Bordetella pertussis lysS (Lysine--tRNA ligase)

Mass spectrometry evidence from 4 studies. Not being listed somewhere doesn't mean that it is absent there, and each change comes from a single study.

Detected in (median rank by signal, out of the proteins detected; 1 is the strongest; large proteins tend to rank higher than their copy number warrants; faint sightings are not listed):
  cultured cells | no. 380 of 1500 (4 studies, 180 to 490)

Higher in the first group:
  iron-depleted vs iron-replete medium, wild type, in Bordetella pertussis Tohama I cultured in Steiner-Scholte medium: 2.2× (n=4)

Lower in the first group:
  hfq deletion vs wild type, both in iron-replete medium, in Bordetella pertussis Tohama I cultured in Steiner-Scholte medium: 1.8× (n=4)
  hfq deletion vs wild type, both in iron-depleted medium, in Bordetella pertussis Tohama I cultured in Steiner-Scholte medium: 4.9× (n=4)
  JN1 rplN 5'-UTR mutant vs wild type, in Bordetella pertussis Tohama I bacterial cells grown in Stainer-Scholte medium: 1.7× (n=3)